**Sus scrofa STAM (Signal transducing adaptor molecule)**

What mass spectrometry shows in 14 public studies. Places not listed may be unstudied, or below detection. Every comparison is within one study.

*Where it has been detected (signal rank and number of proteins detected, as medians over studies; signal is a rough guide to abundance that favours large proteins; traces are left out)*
- cerebral cortex	#1400 of 4600 (1 study)
- lung	#1700 of 6100 (1 study)
- longissimus dorsi muscle	#2000 of 5100 (1 study)
- endometrium	#2000 of 5100 (1 study)
- breast	#1400 of 2200 (1 study)
- caudate nucleus	#2100 of 5100 (1 study)
- pancreas	#2400 of 6500 (2 studies, 2000 to 2900)
- anterior pituitary cells	#2500 of 6400 (1 study)
- pancreatic ductal organoids	#3000 of 8300 (1 study)
- left ventricle	#2400 of 5000 (1 study)
- right ventricle	#2500 of 5000 (1 study)
- left atrium	#2600 of 5200 (1 study)
- right atrium	#2600 of 5200 (1 study)
- liver	#2700 of 5600 (1 study)
- heart left ventricle	#2200 of 3500 (1 study)
- skeletal muscle	#2100 of 3000 (1 study)
- lung lower lobe	#2200 of 3200 (1 study)